Long chain acyl-CoA synthetase 9, chloroplastic (LACS9) in Arabidopsis thaliana [Q9CAP8]

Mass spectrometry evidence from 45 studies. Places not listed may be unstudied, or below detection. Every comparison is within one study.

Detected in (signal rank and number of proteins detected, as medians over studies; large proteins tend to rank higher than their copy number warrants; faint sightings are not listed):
• mature pollen | rank 530 of 3700 (1 study)
• shoot | rank 890 of 4400 (5 studies, 620 to 990)
• root | rank 1100 of 6600 (5 studies, 640 to 2100)
• cell suspension culture | rank 930 of 4800 (1 study)
• seed | rank 1400 of 7800 (1 study)
• rosette | rank 1100 of 3800 (3 studies, 570 to 1300)
• leaf | rank 1100 of 3100 (5 studies, 660 to 2300)
• seedling | rank 1300 of 4200 (12 studies, middle half 1100 to 2100)
• whole plant | rank 1800 of 4600 (5 studies, 1000 to 4200)
• cultured cells | rank 1600 of 3500 (3 studies, 1500 to 1700)
• dry seed | rank 1500 of 2800 (1 study)
• embryo | rank 1300 of 1900 (1 study)
• leaf epidermis (Arabidopsis thaliana with Fusarium graminearum) | rank 2100 of 3600 (1 study)
• leaf epidermis | rank 2500 of 3700 (1 study)

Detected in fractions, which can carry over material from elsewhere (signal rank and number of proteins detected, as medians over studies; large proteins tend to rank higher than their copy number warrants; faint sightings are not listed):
• inflorescence, nuclei-enriched extract | rank 400 of 3200 (1 study)
• leaf, Golgi apparatus | rank 200 of 730 (1 study)
• root, plasma membrane | rank 620 of 4800 (1 study)
• seed, polysomes | rank 1400 of 5300 (1 study)
• seed, monosomes | rank 1500 of 6300 (1 study)

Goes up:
• YFP-AFP2 overexpression vs Col-0 wild type — dry seeds of Arabidopsis thaliana — 3× (n=3)
• YFP-AFP2 overexpression vs dwa1 dwa2 double mutant, both in dwa1 dwa2 background — dry seeds of Arabidopsis thaliana — 4.3× (n=3)
• 72 h white light vs 0 h (etiolated) — whole seedlings of Arabidopsis thaliana Col-0 grown 3 days in the dark — 4× (n=3)
• 96 h white light vs 0 h (etiolated) — whole seedlings of Arabidopsis thaliana Col-0 grown 3 days in the dark — 2.8× (n=3)

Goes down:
• imbibed (48 h) vs after-ripened seeds, monosomal fraction — seeds of Arabidopsis thaliana accession Cvi-0 — 3.4× (n=3)
• gun1-101 clpc1 double mutant (20 days) vs wild type (11 days) — seedlings of Arabidopsis thaliana Col-0 — 1.6× (n=3)
• 150 mM NaCl for 2 days vs untreated, in Col-0 — seedlings of Arabidopsis thaliana Col-0 — 1.9× (n=3)
• lincomycin vs untreated, in Col-0 — 6-day-old Arabidopsis thaliana Col-0 seedlings — 1.8× (n=3)
• var1-1 mutant vs wild type, under cold stress at 12 °C — whole Arabidopsis thaliana plants — 1.7× (n=3)
• nitrogen starvation vs control with nitrogen — Arabidopsis thaliana Col-0 plants — 1.8× (n=4)
• carbon starvation vs control with carbon, in atg7 knockout — Arabidopsis thaliana plants — 1.7× (n=4)
• carbon starvation vs control with carbon, in atg8 nine-gene mutant — Arabidopsis thaliana plants — 1.6× (n=4)

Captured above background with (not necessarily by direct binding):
• YFP-PAD4 pull-down vs YFP alone — GFP-trap pull-downs from rosette leaves of Arabidopsis thaliana 6 h after Pf0-1 avrRps4 infiltration — 2.2× (n=4)
• SWP73B-YFP pull-down vs YFP-only control — anti-GFP pull-downs from three-week-old Arabidopsis thaliana plants — 2× (n=6)